**Adenosine kinase (ADO1) in Candida albicans**

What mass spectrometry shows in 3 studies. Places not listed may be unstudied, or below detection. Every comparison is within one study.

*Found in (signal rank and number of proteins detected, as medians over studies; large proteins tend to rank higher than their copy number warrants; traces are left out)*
• cultured cells: no. 220 of 3800 (2 studies, 61 to 370)
• bone marrow-derived macrophages (Mus musculus with Candida albicans): no. 810 of 9300 (1 study)

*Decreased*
• Spider medium vs YNB minimal medium [Candida albicans SC5314 cells]: 2.2x (n=4)